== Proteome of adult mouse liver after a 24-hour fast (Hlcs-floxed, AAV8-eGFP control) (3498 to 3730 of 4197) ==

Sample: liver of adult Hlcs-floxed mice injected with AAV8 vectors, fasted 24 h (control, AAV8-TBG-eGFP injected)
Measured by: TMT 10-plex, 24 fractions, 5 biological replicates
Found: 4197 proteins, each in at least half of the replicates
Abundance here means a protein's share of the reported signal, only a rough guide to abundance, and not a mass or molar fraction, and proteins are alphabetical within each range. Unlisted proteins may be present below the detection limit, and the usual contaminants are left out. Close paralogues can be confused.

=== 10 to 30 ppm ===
Peroxisomal acyl-coenzyme A oxidase 1 (Acox1); Actin-related protein 3B (Actr3b); Disintegrin and metalloproteinase domain-containing protein 10 (Adam10); ATPase family gene 2 protein homolog A (Afg2a); Aminoacyl tRNA synthase complex-interacting multifunctional protein 2 (Aimp2); RNA demethylase ALKBH5 (Alkbh5); Polyunsaturated fatty acid lipoxygenase ALOX12 (Alox12); Annexin A6 (Anxa6); Apolipoprotein C-IV (Apoc4); apolipoprotein L 9a isoform X1 (Apol9a); apolipoprotein L 9b (Apol9b); Arf-GAP with Rho-GAP domain, ANK repeat and PH domain-containing protein 1 (Arap1); Rho GTPase-activating protein 35 (Arhgap35); ADP-ribosylation factor-like protein 8A (Arl8a); plasma membrane calcium-transporting ATPase 1 isoform X1 (Atp2b1); Potassium-transporting ATPase alpha chain 1 (Atp4a).
Transcription regulator protein BACH1 (Bach1); BAR/IMD domain-containing adapter protein 2 (Baiap2); Biogenesis of lysosome-related organelles complex 1 subunit 3 (Bloc1s3); Bridge-like lipid transfer protein family member 3B (Bltp3b); probable 18S rRNA (guanine-N(7))-methyltransferase isoform X1 (Bud23); Complement C1q subcomponent subunit B (C1qb); Complement C1r-A subcomponent (C1ra); Phospholipid transfer protein C2CD2L (C2cd2l); cell adhesion molecule 1 isoform e precursor (Cadm1); chromobox protein homolog 3 (Cbx3); Coiled-coil domain-containing protein 186 (Ccdc186); Scavenger receptor cysteine-rich type 1 protein M130 (Cd163); Cyclin-dependent kinase 5 (Cdk5); Phosphatidate cytidylyltransferase 2 (Cds2); Small ribosomal subunit protein mS37 (Chchd1); coiled-coil-helix-coiled-coil-helix domain-containing protein 10, mitochondrial isoform X1 (Chchd10).
Charged multivesicular body protein 6 (Chmp6); Cytochrome c oxidase assembly factor 6 homolog (Coa6); Conserved oligomeric Golgi complex subunit 4 (Cog4); Conserved oligomeric Golgi complex subunit 8 (Cog8); carboxypeptidase B isoform X1 (Cpb1); Cleavage and polyadenylation specificity factor subunit 3 (Cpsf3); Cleavage stimulation factor subunit 2 tau variant (Cstf2t); cytochrome P450, family 2, subfamily a, polypeptide 22 precursor (Cyp2a22); cytochrome P450, family 2, subfamily c, polypeptide 67 precursor (Cyp2c67); cytohesin-1 isoform 3 (Cyth1); death-associated protein kinase 2 isoform X1 (Dapk2); Lariat debranching enzyme (Dbr1); Short-chain dehydrogenase/reductase 3 (Dhrs3); dystrophin isoform Dp71b (Dmd); dnaJ homolog subfamily C member 13 isoform 1 (Dnajc13); dynein light chain roadblock-type 1 isoform a (Dynlrb1).
Eukaryotic translation initiation factor 1A, X-chromosomal (Eif1ax); Erbin (Erbin); Exocyst complex component 8 (Exoc8); Exosome complex component RRP4 (Exosc2); Coagulation factor VII (F7); Protein FAM234A (Fam234a); F-box only protein 3 (Fbxo3); L-fucose kinase (Fcsk); Fermitin family homolog 3 (Fermt3); FAD-dependent oxidoreductase domain-containing protein 1 (Foxred1); far upstream element-binding protein 3 isoform a (Fubp3); FYVE and coiled-coil domain-containing protein 1 (Fyco1); Glycine amidinotransferase, mitochondrial (Gatm); Golgi to ER traffic protein 4 homolog (Get4); Glutaredoxin-1 (Glrx); Rbm14-Rbm4 readthrough isoform a (Gm21992).
Guanine nucleotide-binding protein G(i) subunit alpha-3 (Gnai3); Guanine nucleotide-binding protein G(I)/G(S)/G(T) subunit beta-2 (Gnb2); Guanine nucleotide-binding protein G(I)/G(S)/G(O) subunit gamma-5 (Gng5); Golgi phosphoprotein 3-like (Golph3l); Golgi SNAP receptor complex member 1 (Gosr1); Growth factor receptor-bound protein 7 (Grb7); Guanylate cyclase soluble subunit beta-1 (Gucy1b1); Glycogenin-1 (Gyg1); Histone H2A type 2-B (H2ac21); Homocysteine-responsive endoplasmic reticulum-resident ubiquitin-like domain member 1 protein (Herpud1); Protein HEXIM1 (Hexim1); heterogeneous nuclear ribonucleoprotein D0 isoform X4 (Hnrnpd); Inactive hydroxysteroid dehydrogenase-like protein 1 (Hsdl1); Heat shock protein beta-8 (Hspb8); Interferon alpha-inducible protein 27-like protein 2B (Ifi27l2b); Interferon-induced transmembrane protein 2 (Ifitm2).
MICOS complex subunit Mic60 (Immt); ras GTPase-activating-like protein IQGAP3 (Iqgap3); Interferon regulatory factor 6 (Irf6); KICSTOR complex protein ITFG2 (Itfg2); Lysine-specific demethylase 3B (Kdm3b); kinesin-like protein KIF1C isoform X1 (Kif1c); kinesin light chain 1 isoform X1 (Klc1); la-related protein 1B isoform X1 (Larp1b); LIM domain-containing protein 1 (Limd1); ubiquitin-conjugating enzyme E2 D3 isoform X1 (LOC100760666); Lipolysis-stimulated lipoprotein receptor (Lsr); Lysozyme C-2 (Lyz2); Mitofusin-2 (Mfn2); Alpha-1,3-mannosyl-glycoprotein 2-beta-N-acetylglucosaminyltransferase (Mgat1); Multiple PDZ domain protein (Mpdz); Large ribosomal subunit protein mL53 (Mrpl53).
Methionine-R-sulfoxide reductase B1 (Msrb1); Sialidase-1 (Neu1); Protein Niban 2 (Niban2); cytochrome P450 2C39 isoform 2 precursor (NP_001360866.1); Cleavage and polyadenylation specificity factor subunit 5 (Nudt21); Nuclear pore complex protein Nup153 (Nup153); Polyadenylate-binding protein-interacting protein 2 (Paip2); Protein mono-ADP-ribosyltransferase PARP4 (Parp4); PCI domain-containing protein 2 (Pcid2); Peroxisomal membrane protein 11B (Pex11b); Peroxisomal membrane protein PEX13 (Pex13); Peroxisome assembly protein 26 (Pex26); GPI inositol-deacylase (Pgap1); Phosphoethanolamine/phosphocholine phosphatase (Phospho1); Serine/threonine-protein kinase N1 (Pkn1); Pancreatic triacylglycerol lipase (Pnlip).
Protein O-glucosyltransferase 1 (Poglut1); protein phosphatase 1B isoform X1 (Ppm1b); Protein phosphatase 1 regulatory subunit 3G (Ppp1r3g); U4/U6 small nuclear ribonucleoprotein Prp31 (Prpf31); 26S proteasome non-ATPase regulatory subunit 10 (Psmd10); proteasome inhibitor PI31 subunit isoform X1 (Psmf1); Paraspeckle component 1 (Pspc1); Proline-serine-threonine phosphatase-interacting protein 2 (Pstpip2); Uncharacterized protein C1orf50 homolog (Q5EBG8); UPF0489 protein C5orf22 homolog (Q8BGC1); Ras-related protein Rab-8B (Rab8b); Rab9 effector protein with kelch motifs (Rabepk); retinoic acid receptor responder protein 2 isoform X1 (Rarres2); ras GTPase-activating protein 1 (Rasa1); Pre-mRNA-splicing factor RBM22 (Rbm22); Retinol dehydrogenase 13 (Rdh13).
RalBP1-associated Eps domain-containing protein 1 (Reps1); RalBP1-associated Eps domain-containing protein 2 (Reps2); E3 ubiquitin-protein ligase RNF185 (Rnf185); Protein scribble homolog (Scrib); Epimerase family protein SDR39U1 (Sdr39u1); Semaphorin-4G (Sema4g); Corticosteroid-binding globulin (Serpina6); histone-lysine N-methyltransferase SETDB1 isoform a (Setdb1); Swi5-dependent recombination DNA repair protein 1 homolog (Sfr1); Sphingosine-1-phosphate phosphatase 1 (Sgpp1); SH3 domain-binding protein 5 (Sh3bp5); Superkiller complex protein 2 (Skic2); sodium-dependent phosphate transport protein 4 isoform X1 (Slc17a3); Solute carrier family 25 member 16 (Slc25a16); ADP/ATP translocase 1 (Slc25a4); Zinc transporter ZIP4 (Slc39a4).
Multidrug and toxin extrusion protein 1 (Slc47a1); SRA stem-loop-interacting RNA-binding protein, mitochondrial (Slirp); small integral membrane protein 26 (Smim26); alpha-1-syntrophin (Snta1); Sorting nexin-27 (Snx27); Sorting nexin-4 (Snx4); SPARC-like protein 1 (Sparcl1); Serine/arginine-rich splicing factor 6 (Srsf6); Serine/threonine-protein kinase 4 (Stk4); Symplekin (Sympk); Transmembrane anterior posterior transformation protein 1 (Tapt1); TBC1 domain family member 10A (Tbc1d10a); threonine aldolase 1 (Tha1); Transmembrane protein 102 (Tmem102); Transmembrane protein 33 (Tmem33); Transmembrane protein 9B (Tmem9b).
Transmembrane protease serine 6 (Tmprss6); Trinucleotide repeat-containing gene 6B protein (Tnrc6b); Multifunctional methyltransferase subunit TRM112-like protein (Trmt112); TSC22 domain family protein 2 (Tsc22d2); Protein tweety homolog 2 (Ttyh2); U2 snRNP-associated SURP motif-containing protein (U2surp); Ubiquitin-associated domain-containing protein 2 (Ubac2); Ubiquitin-conjugating enzyme E2 Z (Ube2z); Regulator of nonsense transcripts 2 (Upf2); Ubiquitin carboxyl-terminal hydrolase 40 (Usp40); vesicle transport through interaction with t-SNAREs homolog 1B isoform 1 (Vti1b); WD repeat-containing protein 13 (Wdr13); Methylosome protein WDR77 (Wdr77); Wolframin (Wfs1); WAS/WASL-interacting protein family member 3 isoform X1 (Wipf3); cordon-bleu protein-like 1 isoform X2 (XP_006499774.1).
type II inositol 1,4,5-trisphosphate 5-phosphatase isoform X1 (XP_006502867.1); serine/threonine-protein phosphatase 2A 55 kDa regulatory subunit B gamma isoform isoform X1 (XP_006504034.1); regulator of G-protein signaling 10 isoform X1 (XP_006508202.1); protein PML isoform X1 (XP_006510923.1); leukocyte elastase inhibitor C isoform X1 (XP_006516771.1); striatin isoform X1 (XP_006524420.1); supervillin isoform X1 (XP_006525852.1); RAB11-binding protein RELCH isoform X1 (XP_006529564.1); synergin gamma isoform X1 (XP_006533042.1); polypyrimidine tract-binding protein 3 isoform X1 (XP_006537914.1); DENN domain-containing protein 4C isoform X4 (XP_006538088.1); calponin-1 isoform X1 (XP_011240690.2); leucine-rich repeat flightless-interacting protein 2 isoform X1 (XP_011241302.1); SCY1-like protein 2 isoform X1 (XP_011241696.1); histone-lysine N-methyltransferase EHMT2 isoform X1 (XP_011244550.2); N-alpha-acetyltransferase 35, NatC auxiliary subunit isoform X1 (XP_030103327.1).
transferrin receptor protein 2 isoform X1 (XP_030110515.1); filamin-C isoform X1 (XP_036008175.1); PRKC apoptosis WT1 regulator protein isoform X1 (XP_036011407.1); 60S ribosomal protein L6-like (XP_036012022.1); microtubule-associated protein tau isoform X1 (XP_036012271.1); striatin-3 isoform X1 (XP_036013597.1); focal adhesion kinase 1 isoform X2 (XP_036015021.1); receptor-type tyrosine-protein phosphatase delta isoform X1 (XP_036019731.1); deubiquitinase OTUD6B isoform X1 (XP_036020347.1); septin-11 isoform X1 (XP_036021181.1); exocyst complex component 1 isoform X1 (XP_036021371.1); Y-box-binding protein 3 (Ybx3); Zinc finger CCCH domain-containing protein 4 (Zc3h4); Zinc fingers and homeoboxes protein 2 (Zhx2); Outer kinetochore KNL1 complex subunit ZWINT (Zwint); zinc finger ZZ-type and EF-hand domain-containing protein 1 isoform X1 (Zzef1).

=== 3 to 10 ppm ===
Alpha-1,2-mannosyltransferase ALG9 (Alg9); Rho guanine nucleotide exchange factor 10-like protein (Arhgef10l); Activating signal cointegrator 1 complex subunit 2 (Ascc2); BMP-2-inducible protein kinase (Bmp2k); 2-(3-amino-3-carboxypropyl)histidine synthase subunit 1 (Dph1); EEF1A lysine methyltransferase 4 (Eef1akmt4); ER membrane protein complex subunit 4 (Emc4); fragile X mental retardation syndrome-related protein 2 (Fxr2); GDP-D-glucose phosphorylase 1 (Gdpgp1); Ensconsin (Map7); Mitochondrial intermediate peptidase (Mipep); Nipped-B-like protein (Nipbl); Neurogenic locus notch homolog protein 2 (Notch2); syntaxin-binding protein 2 isoform 1 (NP_001344097.1); CTP synthase 2 isoform c (NP_001345327.1); phostensin isoform 2 (NP_001365818.1); Pinin (Pnn); Serine/threonine-protein phosphatase PP1-beta catalytic subunit (Ppp1cb); Sperm-associated antigen 7 (Spag7); attractin isoform X2 (XP_006498669.1); endoribonuclease Dicer isoform X1 (XP_006515671.1); disks large homolog 1 isoform X6 (XP_006521828.1); serum amyloid A-1 protein isoform X1 (XP_006540787.1); RB1-inducible coiled-coil protein 1 isoform X1 (XP_011236640.1); Palmitoyltransferase ZDHHC5 (Zdhhc5).